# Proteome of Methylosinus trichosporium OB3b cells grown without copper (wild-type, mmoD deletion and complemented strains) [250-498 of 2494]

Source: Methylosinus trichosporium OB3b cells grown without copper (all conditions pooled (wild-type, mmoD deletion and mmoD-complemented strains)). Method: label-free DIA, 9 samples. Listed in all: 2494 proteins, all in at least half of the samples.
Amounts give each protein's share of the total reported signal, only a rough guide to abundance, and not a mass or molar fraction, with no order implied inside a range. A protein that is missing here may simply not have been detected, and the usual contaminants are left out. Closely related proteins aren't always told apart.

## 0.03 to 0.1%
  Biotin carboxylase (accC)
  Adenylate kinase (adk)
  Alanine--tRNA ligase (alaS)
  Adenine phosphoribosyltransferase (apt)
  Acetylornithine aminotransferase (argD)
  Arginine biosynthesis bifunctional protein ArgJ (argJ)
  Arginine--tRNA ligase (argS)
  3-phosphoshikimate 1-carboxyvinyltransferase (aroA)
  Aspartate-semialdehyde dehydrogenase (asd)
  Carbamoyl-phosphate synthase large chain (carB)
  Cobaltochelatase subunit CobS (cobS)
  Glycosyl transferase (CQW49_00010)
  Sugar transporter (CQW49_00130)
  TPR_REGION domain-containing protein (CQW49_00205)
  Sulfite reductase (CQW49_00335)
  Secretion system protein E (CQW49_00390)
  Glycosyl transferase family 36 (CQW49_00895)
  Cysteine synthase A (CQW49_00920)
  DUF1013 domain-containing protein (CQW49_01060)
  ABC transporter (CQW49_01065)
  Copper resistance protein CopC (CQW49_01235)
  serine-type D-Ala-D-Ala carboxypeptidase (CQW49_01315)
  Cysteine desulfurase (CQW49_01395)
  Isocitrate dehydrogenase (CQW49_01450)
  Peptidyl-prolyl cis-trans isomerase (CQW49_01490)
  Phasin family protein (CQW49_01715)
  Uncharacterized protein (CQW49_01900)
  Hydrocarbon degradation protein (CQW49_01905)
  Iron-sulfur cluster carrier protein (CQW49_01910)
  Dihydrolipoyllysine acetyltransferase (CQW49_01940)
  TonB-dependent receptor (CQW49_02140)
  Thioredoxin peroxidase (CQW49_02170)
  DUF2076 domain-containing protein (CQW49_02225)
  Aspartokinase (CQW49_02240)
  VWA domain-containing protein (CQW49_02295)
  ETC complex I subunit (CQW49_02615)
  Protein HflC (CQW49_02715)
  TPR_REGION domain-containing protein (CQW49_02830)
  DUF1254 domain-containing protein (CQW49_02935)
  O-methyltransferase (CQW49_03100)
  3-hydroxybutyrate dehydrogenase (CQW49_03370)
  O-acetylhomoserine aminocarboxypropyltransferase (CQW49_03805)
  Formylmethanofuran dehydrogenase subunit A (CQW49_03830)
  Formylmethanofuran dehydrogenase subunit C (CQW49_03840)
  Beta-methylmalyl-CoA dehydratase (CQW49_03910)
  DUF1269 domain-containing protein (CQW49_04160)
  Putative NADH dehydrogenase/NAD(P)H nitroreductase CQW49_04245 (CQW49_04245)
  Lytic murein transglycosylase (CQW49_04440)
  Heme-binding protein (CQW49_04735)
  Co-chaperone YbbN (CQW49_04855)
  Ammonium transporter (CQW49_04880)
  Exo-alpha-sialidase (CQW49_04895)
  Copper-translocating P-type ATPase (CQW49_04960)
  Short chain dehydrogenase (CQW49_04965)
  Aminopeptidase P family protein (CQW49_05000)
  Disulfide bond formation protein DsbA (CQW49_05030)
  NADH-quinone oxidoreductase subunit NuoE (CQW49_05330)
  Glutathione S-transferase (CQW49_05560)
  FAD-binding domain-containing protein (CQW49_05585)
  Iron dicitrate transport regulator FecR (CQW49_05885)
  NifU family protein (CQW49_05905)
  Homospermidine synthase (CQW49_06000)
  Leucyl aminopeptidase (CQW49_06060)
  SPOR domain-containing protein (CQW49_06205)
  TonB-dependent siderophore receptor (CQW49_06255)
  L,D-transpeptidase (CQW49_06305)
  Rhodanese-like domain-containing protein (CQW49_06395)
  Phasin (CQW49_06440)
  Uncharacterized protein (CQW49_06585)
  J domain-containing protein (CQW49_06965)
  Class I SAM-dependent methyltransferase (CQW49_06980)
  GSCFA family protein (CQW49_07005)
  SGNH/GDSL hydrolase family protein (CQW49_07010)
  DUF4189 domain-containing protein (CQW49_07125)
  Di-heme enzyme (CQW49_07135)
  Response regulator (CQW49_08575)
  Response regulator (CQW49_08735)
  Globin (CQW49_08830)
  Carbon-nitrogen hydrolase (CQW49_08960)
  Insulinase family protein (CQW49_09050)
  Phospho-2-dehydro-3-deoxyheptonate aldolase (CQW49_09090)
  Beta-ketoacyl-[acyl-carrier-protein] synthase I (CQW49_09315)
  Porin (CQW49_09435)
  Right-handed parallel beta-helix repeat-containing protein (CQW49_09730)
  Efflux transporter periplasmic adaptor subunit (CQW49_10175)
  Caspase family p20 domain-containing protein (CQW49_10185)
  Autotransporter domain-containing protein (CQW49_10195)
  4a-hydroxytetrahydrobiopterin dehydratase (CQW49_10275)
  Spore coat protein (CQW49_10550)
  DUF3422 domain-containing protein (CQW49_10555)
  NADP-dependent malic enzyme (CQW49_10910)
  NAD(P)-dependent oxidoreductase (CQW49_10970)
  YkuD domain-containing protein (CQW49_11390)
  CreA family protein (CQW49_11610)
  OmpA family protein (CQW49_11670)
  AcrB/AcrD/AcrF family protein (CQW49_11675)
  Penicillin-binding protein 1A (CQW49_11780)
  N-acetyltransferase (CQW49_11815)
  Ribonuclease D (CQW49_11990)
  Methenyltetrahydrofolate cyclohydrolase (CQW49_12215)
  Phosphoenolpyruvate carboxylase (CQW49_12230)
  DNA-binding response regulator (CQW49_12335)
  LemA family protein (CQW49_12435)
  Methylmalonyl-CoA mutase (CQW49_12550)
  Tim44 domain-containing protein (CQW49_12815)
  Mitochondrial inner membrane protein (CQW49_12835)
  CoA ester lyase (CQW49_12840)
  J domain-containing protein (CQW49_12895)
  Uncharacterized protein (CQW49_13375)
  TonB-dependent siderophore receptor (CQW49_13660)
  H4MPT-linked C1 transfer pathway protein (CQW49_13855)
  OmpW family protein (CQW49_14360)
  PQQ-dependent dehydrogenase, methanol/ethanol family (CQW49_14395)
  Pyridine nucleotide-disulfide oxidoreductase (CQW49_14855)
  OmpA-like domain-containing protein (CQW49_15375)
  LTXXQ motif family protein (CQW49_15965)
  HU family DNA-binding protein (CQW49_16100)
  Oxidoreductase (CQW49_16140)
  Dihydrolipoyllysine-residue succinyltransferase component of 2-oxoglutarate dehydrogenase complex (CQW49_16395)
  Periplasmic serine endoprotease DegP-like (CQW49_16410)
  Host attachment protein (CQW49_16465)
  Cytochrome P450 (CQW49_16555)
  Phosphomannomutase/phosphoglucomutase (CQW49_16590)
  YbhB/YbcL family Raf kinase inhibitor-like protein (CQW49_16680)
  Adenylosuccinate lyase (CQW49_16800)
  Uncharacterized protein (CQW49_16830)
  GSCFA domain-containing protein (CQW49_16865)
  Efflux transporter periplasmic adaptor subunit (CQW49_16885)
  NAD(P)/FAD-dependent oxidoreductase (CQW49_16960)
  Secretin (CQW49_17355)
  Pilus assembly protein CpaD (CQW49_17360)
  Murein L,D-transpeptidase (CQW49_17440)
  Methylmalonyl-CoA mutase (CQW49_17450)
  Pectate lyase superfamily protein domain-containing protein (CQW49_17495)
  3-oxoacyl-[acyl-carrier-protein] reductase (CQW49_17680)
  YicC family protein (CQW49_17700)
  Elongation factor G (CQW49_17735)
  TonB-dependent siderophore receptor (CQW49_18115)
  Peptidase S8 (CQW49_18155)
  TonB-dependent siderophore receptor (CQW49_18175)
  Ricin B lectin domain-containing protein (CQW49_18310)
  Ricin B-type lectin domain-containing protein (CQW49_18315)
  NADH:ubiquinone oxidoreductase subunit NDUFA12 (CQW49_18615)
  Polyprenyl synthetase family protein (CQW49_18820)
  Flagellar motor protein MotA (CQW49_19025)
  NarK/NasA family nitrate transporter (CQW49_19295)
  Nitrate reductase (CQW49_19300)
  Hydrogenase expression protein HypE (CQW49_19355)
  Sugar transporter (CQW49_19415)
  Carbonic anhydrase (CQW49_20215)
  Methyltransferase domain-containing protein (CQW49_20555)
  Glucan biosynthesis protein D (CQW49_20575)
  Nitrogen regulatory protein P-II (CQW49_20670)
  NADPH-dependent oxidoreductase (CQW49_20750)
  Acetoacetate--CoA ligase (CQW49_20795)
  Signal sequence receptor subunit alpha (CQW49_20845)
  NAD(P)-dependent alcohol dehydrogenase (CQW49_21075)
  mannose-1-phosphate guanylyltransferase (CQW49_21100)
  RNA-binding transcriptional accessory protein (CQW49_21125)
  Enoyl-CoA hydratase (CQW49_21250)
  Carrier domain-containing protein (CQW49_21415)
  Glycosyltransferase (CQW49_23050)
  Class I SAM-dependent methyltransferase (CQW49_23060)
  Adenosine 5'-phosphosulfate reductase (cysH)
  2,3,4,5-tetrahydropyridine-2,6-dicarboxylate N-succinyltransferase (dapD)
  Chaperone protein DnaJ (dnaJ)
  1-deoxy-D-xylulose 5-phosphate reductoisomerase (dxr)
  Elongation factor P (efp)
  Malonyl CoA-acyl carrier protein transacylase (fabD)
  3-oxoacyl-[acyl-carrier-protein] synthase 2 (fabF)
  Formylmethanofuran--tetrahydromethanopterin formyltransferase (fhcD)
  Flagellar M-ring protein (fliF)
  Ribosome-recycling factor (frr)
  Signal recognition particle receptor FtsY (ftsY)
  UDP-glucose 4-epimerase (galE)
  Glutamyl-tRNA(Gln) amidotransferase subunit A (gatA)
  Glutamine--fructose-6-phosphate aminotransferase [isomerizing] (glmS)
  Glutamate synthase subunit beta (gltD)
  Glycine--tRNA ligase beta subunit (glyS)
  GDP-mannose 4,6-dehydratase (gmd)
  Transcription elongation factor GreA (greA)
  Protein GrpE (grpE)
  Glutathione synthetase (gshB)
  Type II secretion system protein GspD (gspD)
  DNA gyrase subunit A (gyrA)
  DNA gyrase subunit B (gyrB)
  Uroporphyrinogen decarboxylase (hemE)
  Protein HflK (hflK)
  Histidinol-phosphate aminotransferase (hisC)
  Histidine--tRNA ligase (hisS)
  K(+)-insensitive pyrophosphate-energized proton pump (hppA)
  ATP-dependent protease ATPase subunit HslU (hslU)
  Branched-chain-amino-acid aminotransferase (ilvE)
  Translation initiation factor IF-3 (infC)
  Signal peptidase I (lepB)
  3-isopropylmalate dehydratase small subunit (leuD)
  Leucine--tRNA ligase (leuS)
  O-succinylhomoserine sulfhydrylase (metZ)
  Septum site-determining protein MinD (minD)
  Endolytic murein transglycosylase (mltG)
  S-methyl-5'-thioadenosine phosphorylase (mtnP)
  UDP-N-acetylmuramoyl-L-alanyl-D-glutamate--2,6-diaminopimelate ligase (murE)
  UDP-N-acetylmuramoyl-tripeptide--D-alanyl-D-alanine ligase (murF)
  Nitrogenase iron protein (nifH)
  DNA-binding transcriptional regulator NtrC (ntrC)
  NADH-quinone oxidoreductase subunit B (nuoB)
  Pyruvate dehydrogenase E1 component subunit alpha (pdhA)
  Ubiquinol-cytochrome c reductase iron-sulfur subunit (petA)
  Pyrophosphate--fructose 6-phosphate 1-phosphotransferase (pfp)
  Phosphoglycerate kinase (pgk)
  DNA polymerase I (polA)
  Phosphoenolpyruvate carboxylase (ppc)
  Coenzyme PQQ synthesis protein B (pqqB)
  Peptide chain release factor 2 (prfB)
  Proline--tRNA ligase (proS)
  Ribose-phosphate pyrophosphokinase (prs)
  Phosphate-binding protein PstS (pstS)
  Adenylosuccinate synthetase (purA)
  Phosphoribosylaminoimidazole-succinocarboxamide synthase (purC)
  Bifunctional purine biosynthesis protein PurH (purH)
  Orotate phosphoribosyltransferase (pyrE)
  Ribosome hibernation promoting factor (raiA)
  Protein RecA (recA)
  Glucose-1-phosphate thymidylyltransferase (rfbA)
  dTDP-4-dehydrorhamnose reductase (rfbD)
  50S ribosomal protein L14 (rplN)
  50S ribosomal protein L25 (rplY)
  50S ribosomal protein L28 (rpmB)
  RNA polymerase sigma factor RpoD (rpoD)
  30S ribosomal protein S11 (rpsK)
  30S ribosomal protein S12 (rpsL)
  30S ribosomal protein S14 (rpsN)
  30S ribosomal protein S15 (rpsO)
  30S ribosomal protein S17 (rpsQ)
  30S ribosomal protein S18 (rpsR)
  Protein translocase subunit SecD (secD)
  Protein translocase subunit SecY (secY)
  Serine--tRNA ligase (serS)
  Fe-S cluster assembly ATPase SufC (sufC)
  Threonine--tRNA ligase (thrS)
  Tol-Pal system protein TolB (tolB)
  DNA topoisomerase 1 (topA)
  Tryptophan synthase beta chain (trpB)
  Indole-3-glycerol phosphate synthase (trpC)
  Tryptophan--tRNA ligase (trpS)
  Thioredoxin reductase (trxB)
  UvrABC system protein A (uvrA)
  Ribosome-binding ATPase YchF (ychF)
  Membrane protein insertase YidC (yidC)